Kelch domain-containing protein (NCU10360), Neurospora crassa [A7UWF1]

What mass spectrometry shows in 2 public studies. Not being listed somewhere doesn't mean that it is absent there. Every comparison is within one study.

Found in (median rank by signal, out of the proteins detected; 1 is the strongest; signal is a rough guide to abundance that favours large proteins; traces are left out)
conidia | rank 1000 of 3600 (1 study)
mycelium | rank 1100 of 3600 (1 study)
cultured cells | rank 2000 of 3600 (1 study)